Title: anon-EST:Posey161, GEO07179p1 in Drosophila melanogaster [Q9VHK7]

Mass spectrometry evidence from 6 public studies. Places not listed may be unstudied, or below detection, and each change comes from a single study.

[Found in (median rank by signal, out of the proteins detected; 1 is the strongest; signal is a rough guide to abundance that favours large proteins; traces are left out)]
- head — no. 710 of 6200 (2 studies, 530 to 890)
- whole body — no. 1100 of 4300 (2 studies, 860 to 1300)
- female reproductive tract — no. 1200 of 1700 (1 study)

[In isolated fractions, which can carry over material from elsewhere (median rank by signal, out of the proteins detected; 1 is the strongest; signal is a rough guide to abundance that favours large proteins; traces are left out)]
- brain, mitochondria — no. 250 of 2000 (1 study)

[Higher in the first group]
- indirect flight muscles of adult Drosophila melanogaster; salm knockdown vs wild type: 4.5x (n=2)

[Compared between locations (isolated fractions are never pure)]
- Drosophila melanogaster; jump muscle vs flight muscle: 3.7x higher (n=2)